**Amino acid changes in human MDA-MB-231 breast cancer cells overexpressing the C-terminal domain of hSPAR**

The micropeptide hSPAR has a cytoplasmic C-terminal domain (hSPAR-C) that the study identifies as sufficient for its effects on the glutamine transporter SLC38A2 and on TRIM21-mediated P27KIP1 degradation. MDA-MB-231 breast cancer cells were transiently transfected with hSPAR-C or empty vector for 48 hours before intracellular amino acids and related compounds were measured with a targeted panel.

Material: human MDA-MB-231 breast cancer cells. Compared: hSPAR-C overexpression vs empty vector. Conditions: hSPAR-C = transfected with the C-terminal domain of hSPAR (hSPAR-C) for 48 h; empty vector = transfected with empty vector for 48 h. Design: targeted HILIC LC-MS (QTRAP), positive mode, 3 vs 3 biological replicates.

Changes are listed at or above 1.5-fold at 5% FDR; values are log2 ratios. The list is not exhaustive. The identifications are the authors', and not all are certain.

Of 42 compounds compared, 18 were higher and 15 lower in “hSPAR-C” than in “empty vector”.

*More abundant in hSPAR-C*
Compound	Log2 ratio	Same direction in
Gly-Phe	+3.2	3/3
Phosphoethanolamine	+3.0	3/3
Arginine	+2.6	3/3
Methionine sulfoxide	+2.6	3/3
Methionine	+2.1	3/3
Aspartic acid	+2.0	3/3
Ethanolamine	+1.8	3/3
Ornithine	+1.6	3/3
Citrulline	+1.6	3/3
Carnosine	+1.4	3/3
Homoarginine	+1.4	2/2
Gly-Pro	+1.3	2/2
Asp-Phe	+1.1	3/3
Gly-Leu	+1.1	3/3
Phenylalanine	+0.9	3/3
Tyrosine	+0.8	3/3
Tryptophan	+0.8	3/3
N6-Acetyllysine	+0.7	3/3

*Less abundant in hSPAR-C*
Molecule	Log2 ratio	Same direction in
Cystathionine	-4.0	3/3
Glutamine	-3.7	3/3
1-Methylhistidine	-2.1	3/3
Proline	-1.6	3/3
Alanine	-1.5	3/3
2-Aminoadipic acid	-1.5	2/2
trans-4-Hydroxyproline	-1.3	3/3
Creatine	-1.3	3/3
Glutamic acid	-1.2	3/3
Glutathione disulfide	-1.2	3/3
Isoleucine	-1.2	3/3
Threonine	-1.1	3/3
Glycine	-1.1	3/3
Valine	-0.9	3/3
N-Acetylaspartic acid	-0.7	3/3

Cystathionine and glutamine show the largest decreases, each more than tenfold, while glutamate, proline, alanine and oxidised glutathione fall more modestly. Arginine, methionine and methionine sulfoxide rise roughly four- to sixfold, closely echoing the pattern produced by full-length hSPAR.